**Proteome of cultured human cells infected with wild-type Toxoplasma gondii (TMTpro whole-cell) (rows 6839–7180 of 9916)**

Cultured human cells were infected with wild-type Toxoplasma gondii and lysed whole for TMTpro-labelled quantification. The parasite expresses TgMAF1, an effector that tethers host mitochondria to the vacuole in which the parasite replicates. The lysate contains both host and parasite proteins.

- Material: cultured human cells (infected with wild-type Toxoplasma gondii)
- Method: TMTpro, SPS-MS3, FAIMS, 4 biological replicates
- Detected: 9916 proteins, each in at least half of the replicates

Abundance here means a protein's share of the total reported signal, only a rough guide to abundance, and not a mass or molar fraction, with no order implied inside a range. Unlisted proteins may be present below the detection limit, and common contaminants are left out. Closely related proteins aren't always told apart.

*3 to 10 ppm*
- ABI1 Abl interactor 1 from Homo sapiens
- ACADS Short-chain specific acyl-CoA dehydrogenase, mitochondrial from Homo sapiens
- ACTR10 Actin-related protein 10 from Homo sapiens
- AFDN Afadin from Homo sapiens
- AK6 Adenylate kinase isoenzyme 6 from Homo sapiens
- AKT2 RAC-beta serine/threonine-protein kinase from Homo sapiens
- AMOTL1 Angiomotin-like protein 1 from Homo sapiens
- ARAF Serine/threonine-protein kinase A-Raf from Homo sapiens
- ARF5 ADP-ribosylation factor 5 from Homo sapiens
- ARFIP1 Arfaptin-1 from Homo sapiens
- ARHGEF11 Rho guanine nucleotide exchange factor 11 from Homo sapiens
- ARL3 ADP-ribosylation factor-like protein 3 from Homo sapiens
- ASF1A Histone chaperone ASF1A from Homo sapiens
- ASF1B Histone chaperone ASF1B from Homo sapiens
- ATAD2B ATPase family AAA domain-containing protein 2B from Homo sapiens
- B4GALT4 Beta-1,4-galactosyltransferase 4 from Homo sapiens
- BAG5 BAG family molecular chaperone regulator 5 from Homo sapiens
- BCKDK Branched-chain alpha-ketoacid dehydrogenase kinase from Homo sapiens
- BCL2L2 Bcl-2-like protein 2 from Homo sapiens
- BCLAF3 BCLAF1 and THRAP3 family member 3 from Homo sapiens
- BLVRA Biliverdin reductase A from Homo sapiens
- BRCA1 Breast cancer type 1 susceptibility protein from Homo sapiens
- CARD10 Caspase recruitment domain-containing protein 10 from Homo sapiens
- CARHSP1 Calcium-regulated heat-stable protein 1 from Homo sapiens
- CARM1 Histone-arginine methyltransferase CARM1 from Homo sapiens
- CASKIN2 Caskin-2 from Homo sapiens
- CASP7 Caspase-7 from Homo sapiens
- CCDC127 Coiled-coil domain-containing protein 127 from Homo sapiens
- CCDC50 Coiled-coil domain-containing protein 50 from Homo sapiens
- CCDC77 Coiled-coil domain-containing protein 77 from Homo sapiens
- CCNYL1 Cyclin-Y-like protein 1 from Homo sapiens
- CD320 CD320 antigen from Homo sapiens
- CDC16 Cell division cycle protein 16 homolog from Homo sapiens
- CDC20 Cell division cycle protein 20 homolog from Homo sapiens
- CDH19 Cadherin-19 from Homo sapiens
- CEBPD CCAAT/enhancer-binding protein delta from Homo sapiens
- CEP135 Centrosomal protein of 135 kDa from Homo sapiens
- CEP55 Centrosomal protein of 55 kDa from Homo sapiens
- CEP97 Centrosomal protein of 97 kDa from Homo sapiens
- CGA Glycoprotein hormones alpha chain from Homo sapiens
- CKAP2L Cytoskeleton-associated protein 2-like from Homo sapiens
- CKS1B Cyclin-dependent kinases regulatory subunit 1 from Homo sapiens
- COA1 Cytochrome c oxidase assembly factor 1 homolog from Homo sapiens
- COA5 Cytochrome c oxidase assembly factor 5 from Homo sapiens
- COL15A1 Collagen alpha-1(XV) chain from Homo sapiens
- COQ3 Ubiquinone biosynthesis O-methyltransferase, mitochondrial from Homo sapiens
- CPA4 Carboxypeptidase A4 from Homo sapiens
- CRTC3 CREB-regulated transcription coactivator 3 from Homo sapiens
- CTPS2 CTP synthase 2 from Homo sapiens
- CTSC Dipeptidyl peptidase 1 from Homo sapiens
- CUL1 Cullin-1 from Homo sapiens
- DCAKD Dephospho-CoA kinase domain-containing protein from Homo sapiens
- DHX35 Probable ATP-dependent RNA helicase DHX35 from Homo sapiens
- DNAJB14 DnaJ homolog subfamily B member 14 from Homo sapiens
- DNPEP Aspartyl aminopeptidase from Homo sapiens
- DR1 Protein Dr1 from Homo sapiens
- E2F4 Transcription factor E2F4 from Homo sapiens
- EFR3A Protein EFR3 homolog A from Homo sapiens
- EGLN1 Egl nine homolog 1 from Homo sapiens
- EIF4ENIF1 Eukaryotic translation initiation factor 4E transporter from Homo sapiens
- ENTR1 Endosome-associated-trafficking regulator 1 from Homo sapiens
- ERCC5 DNA excision repair protein ERCC-5 from Homo sapiens
- FANCD2 Fanconi anemia group D2 protein from Homo sapiens
- FAR1 Fatty acyl-CoA reductase 1 from Homo sapiens
- FBXO22 F-box only protein 22 from Homo sapiens
- FIBP Acidic fibroblast growth factor intracellular-binding protein from Homo sapiens
- GALK1 Galactokinase from Homo sapiens
- GALNS N-acetylgalactosamine-6-sulfatase from Homo sapiens
- GCLC Glutamate--cysteine ligase catalytic subunit from Homo sapiens
- GFER FAD-linked sulfhydryl oxidase ALR from Homo sapiens
- GMNN Geminin from Homo sapiens
- GNE Bifunctional UDP-N-acetylglucosamine 2-epimerase/N-acetylmannosamine kinase from Homo sapiens
- GNG10 Guanine nucleotide-binding protein G(I)/G(S)/G(O) subunit gamma-10 from Homo sapiens
- GPALPP1 GPALPP motifs-containing protein 1 from Homo sapiens
- GPRIN1 G protein-regulated inducer of neurite outgrowth 1 from Homo sapiens
- GUF1 Translation factor GUF1, mitochondrial from Homo sapiens
- HMBS Porphobilinogen deaminase from Homo sapiens
- HS2ST1 Heparan sulfate 2-O-sulfotransferase 1 from Homo sapiens
- HS6ST2 Heparan-sulfate 6-O-sulfotransferase 2 from Homo sapiens
- IFI16 Gamma-interferon-inducible protein 16 from Homo sapiens
- IFRD1 Interferon-related developmental regulator 1 from Homo sapiens
- INO80 Chromatin-remodeling ATPase INO80 from Homo sapiens
- INO80D INO80 complex subunit D from Homo sapiens
- IRGQ Immunity-related GTPase family Q protein from Homo sapiens
- KIF26B Kinesin-like protein KIF26B from Homo sapiens
- KLHL13 Kelch-like protein 13 from Homo sapiens
- KLHL7 Kelch-like protein 7 from Homo sapiens
- LAMP2 Lysosome-associated membrane glycoprotein 2 from Homo sapiens
- LIG4 DNA ligase 4 from Homo sapiens
- LIN54 Protein lin-54 homolog from Homo sapiens
- LRCH3 DISP complex protein LRCH3 from Homo sapiens
- LRCH4 Leucine-rich repeat and calponin homology domain-containing protein 4 from Homo sapiens
- LRMDA Leucine-rich melanocyte differentiation-associated protein from Homo sapiens
- LRRC1 Leucine-rich repeat-containing protein 1 from Homo sapiens
- LSM5 U6 snRNA-associated Sm-like protein LSm5 from Homo sapiens
- MAD2L1 Mitotic spindle assembly checkpoint protein MAD2A from Homo sapiens
- MAFG Transcription factor MafG from Homo sapiens
- MBD1 Methyl-CpG-binding domain protein 1 from Homo sapiens
- MBOAT7 Membrane-bound acylglycerophosphatidylinositol O-acyltransferase MBOAT7 from Homo sapiens
- MED13 Mediator of RNA polymerase II transcription subunit 13 from Homo sapiens
- MED16 Mediator of RNA polymerase II transcription subunit 16 from Homo sapiens
- MED19 Mediator of RNA polymerase II transcription subunit 19 from Homo sapiens
- METTL2B/METTL2A tRNA N(3)-cytidine methyltransferase METTL2B from Homo sapiens
- MGAT5B Alpha-1,6-mannosylglycoprotein 6-beta-N-acetylglucosaminyltransferase B from Homo sapiens
- MLLT10 Protein AF-10 from Homo sapiens
- MND1 Meiotic nuclear division protein 1 homolog from Homo sapiens
- MPV17L2 Mpv17-like protein 2 from Homo sapiens
- MRPL30 Large ribosomal subunit protein uL30m from Homo sapiens
- MSH3 DNA mismatch repair protein Msh3 from Homo sapiens
- MTA3 Metastasis-associated protein MTA3 from Homo sapiens
- MTCH1 Mitochondrial carrier homolog 1 from Homo sapiens
- MTFP1 Mitochondrial fission process protein 1 from Homo sapiens
- MTFR1 Mitochondrial fission regulator 1 from Homo sapiens
- MTMR1 Phosphatidylinositol-3-phosphate phosphatase MTMR1 from Homo sapiens
- MTMR3 Phosphatidylinositol-3,5-bisphosphate 3-phosphatase MTMR3 from Homo sapiens
- MTMR9 Myotubularin-related protein 9 from Homo sapiens
- MXRA7 Matrix-remodeling-associated protein 7 from Homo sapiens
- MYO1E Unconventional myosin-Ie from Homo sapiens
- MYO9B Unconventional myosin-IXb from Homo sapiens
- NAGPA N-acetylglucosamine-1-phosphodiester alpha-N-acetylglucosaminidase from Homo sapiens
- NBAS NBAS subunit of NRZ tethering complex from Homo sapiens
- NCKAP1 Nck-associated protein 1 from Homo sapiens
- NDUFAF1 Complex I intermediate-associated protein 30, mitochondrial from Homo sapiens
- NDUFAF5 Arginine-hydroxylase NDUFAF5, mitochondrial from Homo sapiens
- NDUFB5 NADH dehydrogenase [ubiquinone] 1 beta subcomplex subunit 5, mitochondrial from Homo sapiens
- NFKBIL1 NF-kappa-B inhibitor-like protein 1 from Homo sapiens
- NHSL3 NHS-like protein 3 from Homo sapiens
- NME3 Nucleoside diphosphate kinase 3 from Homo sapiens
- NPTX1 Neuronal pentraxin-1 from Homo sapiens
- NR3C1 Glucocorticoid receptor from Homo sapiens
- NT5DC1 5'-nucleotidase domain-containing protein 1 from Homo sapiens
- NUDCD1 NudC domain-containing protein 1 from Homo sapiens
- NUDT8 Mitochondrial coenzyme A diphosphatase NUDT8 from Homo sapiens
- OCRL Inositol polyphosphate 5-phosphatase OCRL from Homo sapiens
- ORC6 Origin recognition complex subunit 6 from Homo sapiens
- OSBPL3 Oxysterol-binding protein-related protein 3 from Homo sapiens
- OSGEP tRNA N6-adenosine threonylcarbamoyltransferase from Homo sapiens
- OSGEPL1 tRNA N6-adenosine threonylcarbamoyltransferase, mitochondrial from Homo sapiens
- PCGF1 Polycomb group RING finger protein 1 from Homo sapiens
- PITHD1 PITH domain-containing protein 1 from Homo sapiens
- PNKD Probable thioesterase PNKD from Homo sapiens
- POLG2 DNA polymerase subunit gamma-2 from Homo sapiens
- POLR1H DNA-directed RNA polymerase I subunit RPA12 from Homo sapiens
- POLR2J/POLR2J2/POLR2J3 DNA-directed RNA polymerase II subunit RPB11-a from Homo sapiens
- PPDPF Pancreatic progenitor cell differentiation and proliferation factor from Homo sapiens
- PPP1CC Serine/threonine-protein phosphatase PP1-gamma catalytic subunit from Homo sapiens
- PRKAB1 5'-AMP-activated protein kinase subunit beta-1 from Homo sapiens
- PRMT7 Protein arginine N-methyltransferase 7 from Homo sapiens
- PRR11 Proline-rich protein 11 from Homo sapiens
- PRSS56 Serine protease 56 from Homo sapiens
- PSMD8 26S proteasome non-ATPase regulatory subunit 8 from Homo sapiens
- RAB3GAP2 Rab3 GTPase-activating protein non-catalytic subunit from Homo sapiens
- RAD23A UV excision repair protein RAD23 homolog A from Homo sapiens
- RANBP3 Ran-binding protein 3 from Homo sapiens
- RANBP6 Ran-binding protein 6 from Homo sapiens
- RB1CC1 RB1-inducible coiled-coil protein 1 from Homo sapiens
- RELCH RAB11-binding protein RELCH from Homo sapiens
- RFX1 MHC class II regulatory factor RFX1 from Homo sapiens
- RHBDD3 Rhomboid domain-containing protein 3 from Homo sapiens
- RICTOR Rapamycin-insensitive companion of mTOR from Homo sapiens
- RINT1 RAD50-interacting protein 1 from Homo sapiens
- RMI1 RecQ-mediated genome instability protein 1 from Homo sapiens
- RPIA Ribose-5-phosphate isomerase from Homo sapiens
- RPL36AL Ribosomal protein eL42-like from Homo sapiens
- RPP25L Ribonuclease P protein subunit p25-like protein from Homo sapiens
- RPS6KA1 Ribosomal protein S6 kinase alpha-1 from Homo sapiens
- RPS6KA4 Ribosomal protein S6 kinase alpha-4 from Homo sapiens
- SBNO1 Protein strawberry notch homolog 1 from Homo sapiens
- SEPTIN8 Septin-8 from Homo sapiens
- SGMS1 Phosphatidylcholine:ceramide cholinephosphotransferase 1 from Homo sapiens
- SHPRH E3 ubiquitin-protein ligase SHPRH from Homo sapiens
- SIKE1 Suppressor of IKBKE 1 from Homo sapiens
- SIL1 Nucleotide exchange factor SIL1 from Homo sapiens
- SIN3B Paired amphipathic helix protein Sin3b from Homo sapiens
- SKP2 S-phase kinase-associated protein 2 from Homo sapiens
- SLAIN2 SLAIN motif-containing protein 2 from Homo sapiens
- SLC16A3 Monocarboxylate transporter 4 from Homo sapiens
- SLC20A1 Sodium-dependent phosphate transporter 1 from Homo sapiens
- SLC30A9 Proton-coupled zinc antiporter SLC30A9, mitochondrial from Homo sapiens
- SLC35E1 Solute carrier family 35 member E1 from Homo sapiens
- SMAP2 Stromal membrane-associated protein 2 from Homo sapiens
- SNRNP48 U11/U12 small nuclear ribonucleoprotein 48 kDa protein from Homo sapiens
- SNX17 Sorting nexin-17 from Homo sapiens
- SNX4 Sorting nexin-4 from Homo sapiens
- SORT1 Sortilin from Homo sapiens
- SPAG7 Sperm-associated antigen 7 from Homo sapiens
- SPIN2B/SPIN2A Spindlin-2B from Homo sapiens
- SREK1IP1 Protein SREK1IP1 from Homo sapiens
- SRPK2 SRSF protein kinase 2 from Homo sapiens
- STARD9 StAR-related lipid transfer protein 9 from Homo sapiens
- STBD1 Starch-binding domain-containing protein 1 from Homo sapiens
- SURF2 Surfeit locus protein 2 from Homo sapiens
- TADA2B Transcriptional adapter 2-beta from Homo sapiens
- TBC1D5 TBC1 domain family member 5 from Homo sapiens
- TBP/TBPL2 TATA-box-binding protein from Homo sapiens
- TCF7/LEF1 Transcription factor 7 from Homo sapiens
- TEFM Transcription elongation factor, mitochondrial from Homo sapiens
- TESC Calcineurin B homologous protein 3 from Homo sapiens
- TFPT TCF3 fusion partner from Homo sapiens
- TGGT1_201720 Alpha N-terminal protein methyltransferase 1 from Toxoplasma gondii
- TGGT1_202190 Tubby C-terminal domain-containing protein from Toxoplasma gondii
- TGGT1_202940 Transmembrane protein from Toxoplasma gondii
- TGGT1_204080 Histidine acid phosphatase superfamily protein from Toxoplasma gondii
- TGGT1_207100 Uncharacterized protein from Toxoplasma gondii
- TGGT1_209860 SRP40, C-terminal domain-containing protein from Toxoplasma gondii
- TGGT1_210750 Ferredoxin-fold anticodon binding domain-containing protein from Toxoplasma gondii
- TGGT1_214810 PRA1 family protein from Toxoplasma gondii
- TGGT1_214950 Uncharacterized protein from Toxoplasma gondii
- TGGT1_216040 Putative 30S ribosomal protein S15 from Toxoplasma gondii
- TGGT1_218810 D-aminoacyl-tRNA deacylase from Toxoplasma gondii
- TGGT1_221200A CW-type Zinc Finger protein from Toxoplasma gondii
- TGGT1_225330 Transmembrane protein from Toxoplasma gondii
- TGGT1_225450 COP9 signalosome complex subunit 3 N-terminal helical repeats domain-containing protein from Toxoplasma gondii
- TGGT1_226430 Reticulon-like protein from Toxoplasma gondii
- TGGT1_226450 Transmembrane protein from Toxoplasma gondii
- TGGT1_226520 LSM domain protein from Toxoplasma gondii
- TGGT1_226620 Uncharacterized protein from Toxoplasma gondii
- TGGT1_226870B Tubulin gamma chain from Toxoplasma gondii
- TGGT1_227410 Transmembrane protein from Toxoplasma gondii
- TGGT1_227790 Alpha-1,3/1,6-mannosyltransferase ALG2 from Toxoplasma gondii
- TGGT1_227820 Uncharacterized protein from Toxoplasma gondii
- TGGT1_228040 PPIC-type PPIASE domain-containing protein from Toxoplasma gondii
- TGGT1_228340 Uncharacterized protein from Toxoplasma gondii
- TGGT1_228710 Uncharacterized protein from Toxoplasma gondii
- TGGT1_229440 RING-type E3 ubiquitin transferase from Toxoplasma gondii
- TGGT1_229900 Macro domain-containing protein from Toxoplasma gondii
- TGGT1_231000 Phosphatidylcholine transfer protein from Toxoplasma gondii
- TGGT1_232390 18S rRNA biogenesis protein RCL1 protein from Toxoplasma gondii
- TGGT1_232430 Kinetochore protein SPC25 from Toxoplasma gondii
- TGGT1_233930 Poly(A)-specific ribonuclease PARN from Toxoplasma gondii
- TGGT1_235610 ATPase, AAA family protein from Toxoplasma gondii
- TGGT1_240300 Zinc finger domain, LSD1 subclass domain-containing protein from Toxoplasma gondii
- TGGT1_240910 C2 domain-containing protein from Toxoplasma gondii
- TGGT1_242080 Transmembrane protein from Toxoplasma gondii
- TGGT1_242090 Zinc finger (CCCH type) motif-containing protein from Toxoplasma gondii
- TGGT1_243680 4-hydroxy-tetrahydrodipicolinate reductase from Toxoplasma gondii
- TGGT1_243690 Transmembrane protein from Toxoplasma gondii
- TGGT1_243750 Tetratricopeptide repeat-containing protein from Toxoplasma gondii
- TGGT1_243780 Cyclin N-terminal domain-containing protein from Toxoplasma gondii
- TGGT1_245610 Uncharacterized protein from Toxoplasma gondii
- TGGT1_245660 CCHC-type domain-containing protein from Toxoplasma gondii
- TGGT1_246580 Transmembrane protein from Toxoplasma gondii
- TGGT1_246590 Uncharacterized protein from Toxoplasma gondii
- TGGT1_247580 Glutaredoxin domain-containing protein from Toxoplasma gondii
- TGGT1_249325 Uncharacterized protein from Toxoplasma gondii
- TGGT1_249620 histone deacetylase from Toxoplasma gondii
- TGGT1_251740 AP2 domain transcription factor AP2XII-9 from Toxoplasma gondii
- TGGT1_252340 Uncharacterized protein from Toxoplasma gondii
- TGGT1_252880A G protein gamma domain-containing protein from Toxoplasma gondii
- TGGT1_254060 SAG-related sequence SRS14A from Toxoplasma gondii
- TGGT1_254490 Sel1 repeat-containing protein from Toxoplasma gondii
- TGGT1_259880 Uncharacterized protein from Toxoplasma gondii
- TGGT1_261980 Gorasp2-prov protein from Toxoplasma gondii
- TGGT1_262710 Copper transport protein from Toxoplasma gondii
- TGGT1_263110 Uncharacterized protein from Toxoplasma gondii
- TGGT1_263550 Large ribosomal subunit protein uL29m from Toxoplasma gondii
- TGGT1_264030 Putative aminotransferase from Toxoplasma gondii
- TGGT1_267420 Putative mago nashi family protein 2 from Toxoplasma gondii
- TGGT1_268176 Uncharacterized protein from Toxoplasma gondii
- TGGT1_268640 BING4CT (NUC141) domain-containing protein from Toxoplasma gondii
- TGGT1_268710 Elongation factor Tu GTP binding domain-containing protein from Toxoplasma gondii
- TGGT1_268900 Dense granular protein GRA10 from Toxoplasma gondii
- TGGT1_269480 Adaptor complexes medium subunit family protein from Toxoplasma gondii
- TGGT1_270060 Uncharacterized protein from Toxoplasma gondii
- TGGT1_271120 Endonuclease/exonuclease/phosphatase family protein from Toxoplasma gondii
- TGGT1_271380 PUB domain-containing protein from Toxoplasma gondii
- TGGT1_272230 Putative heat shock protein hslv from Toxoplasma gondii
- TGGT1_274180 Uncharacterized protein from Toxoplasma gondii
- TGGT1_275680 ELM2 domain-containing protein from Toxoplasma gondii
- TGGT1_276900 Transmembrane protein from Toxoplasma gondii
- TGGT1_280480 EF hand domain-containing protein from Toxoplasma gondii
- TGGT1_280800 SWI2/SNF2 SRCAP/Ino80 from Toxoplasma gondii
- TGGT1_281430 Protein kinase domain-containing protein from Toxoplasma gondii
- TGGT1_281570 VPS9 domain-containing protein from Toxoplasma gondii
- TGGT1_283702 non-specific serine/threonine protein kinase from Toxoplasma gondii
- TGGT1_284010 5'-3' exonuclease, N-terminal resolvase family domain-containing protein from Toxoplasma gondii
- TGGT1_285150 IQ calmodulin-binding motif domain-containing protein from Toxoplasma gondii
- TGGT1_285700 Ubiquitin fusion degradation protein UFD1AP from Toxoplasma gondii
- TGGT1_286800 ubiquitinyl hydrolase 1 from Toxoplasma gondii
- TGGT1_289550 WD domain, G-beta repeat-containing protein from Toxoplasma gondii
- TGGT1_289880 Transmembrane protein from Toxoplasma gondii
- TGGT1_290460 RAP domain-containing protein from Toxoplasma gondii
- TGGT1_292140 non-specific serine/threonine protein kinase from Toxoplasma gondii
- TGGT1_292975 Uncharacterized protein from Toxoplasma gondii
- TGGT1_293540 Uncharacterized protein from Toxoplasma gondii
- TGGT1_293860 CS domain-containing protein from Toxoplasma gondii
- TGGT1_294040 Putative KDEL endoplasmic reticulum proteinretention receptor 2 (KDELR2) from Toxoplasma gondii
- TGGT1_294050 Transmembrane protein from Toxoplasma gondii
- TGGT1_294700 Polynucleotide 5'-hydroxyl-kinase from Toxoplasma gondii
- TGGT1_295730 Tetratricopeptide repeat-containing protein from Toxoplasma gondii
- TGGT1_297080 pyridoxal kinase from Toxoplasma gondii
- TGGT1_297100 Uncharacterized protein from Toxoplasma gondii
- TGGT1_306020 Chorein N-terminal domain-containing protein from Toxoplasma gondii
- TGGT1_306320 Myb family DNA-binding domain-containing protein from Toxoplasma gondii
- TGGT1_306410 Conserved oligomeric Golgi complex subunit 3 from Toxoplasma gondii
- TGGT1_306460 Bromodomain-containing protein from Toxoplasma gondii
- TGGT1_309960B Uncharacterized protein from Toxoplasma gondii
- TGGT1_310450 Putative myosin heavy chain from Toxoplasma gondii
- TGGT1_311660 Putative histone lysine methyltransferase, SET from Toxoplasma gondii
- TGGT1_312400 Putative exosomal 3'-5' exoribonuclease complex subunit from Toxoplasma gondii
- TGGT1_313900 Non-specific serine/threonine protein kinase from Toxoplasma gondii
- TGGT1_314270 Peptidyl-tRNA hydrolase domain-containing protein from Toxoplasma gondii
- TGGT1_314295 Ribosomal l25 family protein from Toxoplasma gondii
- TGGT1_315940 Putative rhoptry protein from Toxoplasma gondii
- TGGT1_318880 Uncharacterized protein from Toxoplasma gondii
- TGGT1_320200 SAG-related sequence SRS16A from Toxoplasma gondii
- TGGT1_320588 Glycosyl hydrolases family 35 protein from Toxoplasma gondii
- TGGT1_320670 Putative vacuolar protein sorting 16 from Toxoplasma gondii
- TGGT1_361650 Proteasome/cyclosome repeat protein from Toxoplasma gondii
- TGGT1_410850 CCD97-like C-terminal domain-containing protein from Toxoplasma gondii
- TLX3 T-cell leukemia homeobox protein 3 from Homo sapiens
- TMED2 Transmembrane emp24 domain-containing protein 2 from Homo sapiens
- TMX2 Thioredoxin-related transmembrane protein 2 from Homo sapiens
- TNFAIP3 Tumor necrosis factor alpha-induced protein 3 from Homo sapiens
- TOPORS E3 ubiquitin-protein ligase Topors from Homo sapiens
- TRAF4 TNF receptor-associated factor 4 from Homo sapiens
- TRAFD1 TRAF-type zinc finger domain-containing protein 1 from Homo sapiens
- TRIM47 E3 ubiquitin-protein ligase TRIM47 from Homo sapiens
- TRMT61B tRNA (adenine(58)-N(1))-methyltransferase, mitochondrial from Homo sapiens
- TTI2 TELO2-interacting protein 2 from Homo sapiens
- TTYH3 Protein tweety homolog 3 from Homo sapiens
- TYRO3 Tyrosine-protein kinase receptor TYRO3 from Homo sapiens
- UBA52 Ubiquitin-ribosomal protein eL40 fusion protein from Homo sapiens
- UBXN4 UBX domain-containing protein 4 from Homo sapiens
- UHRF2 E3 ubiquitin-protein ligase UHRF2 from Homo sapiens
- ULBP3 UL16-binding protein 3 from Homo sapiens
- UPF2 Regulator of nonsense transcripts 2 from Homo sapiens
- USE1 Vesicle transport protein USE1 from Homo sapiens
- USP15 Ubiquitin carboxyl-terminal hydrolase 15 from Homo sapiens
- USP22/USP27X Ubiquitin carboxyl-terminal hydrolase 22 from Homo sapiens
- VPS25 Vacuolar protein-sorting-associated protein 25 from Homo sapiens
- VPS37B Vacuolar protein sorting-associated protein 37B from Homo sapiens
- VRK2 Serine/threonine-protein kinase VRK2 from Homo sapiens
- VTA1 Vacuolar protein sorting-associated protein VTA1 homolog from Homo sapiens
- XXYLT1 Xyloside xylosyltransferase 1 from Homo sapiens
- YBEY Endoribonuclease YbeY from Homo sapiens
- ZC3H8 Zinc finger CCCH domain-containing protein 8 from Homo sapiens
- ZFYVE16 Zinc finger FYVE domain-containing protein 16 from Homo sapiens
- ZNF207 BUB3-interacting and GLEBS motif-containing protein ZNF207 from Homo sapiens
- ZNF451 E3 SUMO-protein ligase ZNF451 from Homo sapiens
- ZNF770 Zinc finger protein 770 from Homo sapiens
- ZZZ3 ZZ-type zinc finger-containing protein 3 from Homo sapiens